**Metabolites in the cytosolic fraction of mouse bone marrow mesenchymal stem cells under normoxia**

Mouse bone marrow mesenchymal stem cells were grown for seven days at atmospheric oxygen. A rapid digitonin treatment was used to release the cytosol from the rest of the cell. The released supernatant was extracted and analysed by HILIC LC-MS.

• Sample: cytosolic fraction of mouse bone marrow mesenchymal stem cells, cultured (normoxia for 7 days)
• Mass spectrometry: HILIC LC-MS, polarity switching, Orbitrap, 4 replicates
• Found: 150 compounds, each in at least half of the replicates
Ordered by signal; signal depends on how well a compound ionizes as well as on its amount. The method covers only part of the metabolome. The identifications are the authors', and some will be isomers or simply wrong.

rank	molecule
1	Proline
2	Creatine
3	Glycerophosphocholine
4	Arginine
5	Glutathione
6	Phenylalanine
7	Glutamic acid
8	Histidine
9	Lactic acid
10	Betaine
11	Pantothenic acid
12	Phosphocreatine
13	Valine
14	Creatinine
15	Glutamine
16	SM with a 16:0 acyl chain
17	Leucine
18	Alanine
19	Isoleucine
20	CAR 2:0
21	Threonine
22	Pyroglutamic acid
23	ATP
24	S-Adenosylmethionine
25	1-Methylnicotinamide
26	Citric acid
27	Tyrosine
28	Aspartic acid
29	UDP-N-acetylglucosamine
30	Gluconic acid
31	Carnitine
32	PC 16:0_16:0
33	Malic acid
34	Tryptophan
35	Disaccharide
36	Taurine
37	Asparagine
38	Phosphocholine
39	Glycerol 2-phosphate
40	NAD+
41	ADP
42	Ornithine
43	Methylhistidine
44	Hypoxanthine
45	Uric acid
46	Lysine
47	beta-Alanine
48	4-Imidazolone-5-propionic acid
49	N3,N4-Dimethylarginine
50	CAR 5:0;OH
51	CMP-N-acetylneuraminic acid
52	N6,N6,N6-Trimethyllysine
53	Citrulline
54	4-Hydroxyphenyllactic acid
55	Cytidine
56	N-Acetylhistidine
57	4-Hydroxyproline
58	gamma-Glutamylcysteine
59	AMP
60	UDP
61	1-Methyladenosine
62	CAR 3:0
63	Choline
64	Hexitol
65	2-Phosphoglyceric acid or 3-Phosphoglyceric acid
66	Phenylacetylglycine
67	Carnosine
68	Pseudouridine
69	UDP-glucose
70	Nicotinamide riboside
71	N-Acetylserine
72	UDP-glucuronic acid
73	Thiamine
74	GDP
75	Pentose phosphate
76	Glycine
77	Xanthine
78	Deoxycarnitine
79	N-Acetylneuraminic acid
80	gamma-Glutamylglycine
81	Homoarginine
82	Glucosamine 6-phosphate
83	NADP+
84	Methionine
85	CDP-choline
86	CAR 4:0
87	Uridine
88	N-Formylmethionine
89	CMP
90	Glycerol 3-phosphate
91	2-Oxoglutaric acid
92	Cysteinylglycine
93	7-Methylguanine
94	Urocanic acid
95	Allantoin
96	Deoxycytidine
97	Inosine
98	Glutathione disulfide
99	N-Acetylaspartic acid
100	Aconitic acid
101	Hexose phosphate
102	gamma-Glutamylglutamine
103	Hypotaurine
104	Phosphoenolpyruvic acid
105	Fumaric acid
106	Serine
107	S-Adenosylhomocysteine
108	Methionine sulfoxide
109	Guanine
110	GDP-fucose
111	UMP
112	NADH
113	Dihydroxyacetone phosphate
114	N6-Methyllysine
115	Methionine sulfone
116	Erythritol
117	Kynurenine
118	CAR 4:0;OH
119	Homocitrulline
120	N-Acetylglutamine
121	Pentitol
122	FAD
123	epsilon-(gamma-Glutamyl)lysine
124	gamma-Glutamylalanine
125	Targinine
126	gamma-Glutamylglutamic acid
127	Pyruvic acid
128	GMP
129	Sedoheptulose 7-phosphate
130	N-Acetylmethionine
131	ADP-ribose
132	Ophthalmic acid
133	Argininosuccinic acid
134	Orotic acid
135	Sphinganine
136	IMP
137	Deoxyuridine
138	NADPH
139	Guanidoacetic acid
140	CDP-ethanolamine
141	Thiamine pyrophosphate
142	5-Hydroxyindoleacetic acid
143	Acetyl-CoA
144	cAMP
145	Indole-3-carboxaldehyde
146	S-Lactoylglutathione
147	CAR 3:0;DC
148	Phosphoethanolamine
149	NMN
150	Guanosine

Proline and creatine dominate, followed by glycerophosphocholine, arginine and glutathione. Digitonin fractionation is fast but not perfectly clean, so some metabolites from organelles can leak into this fraction.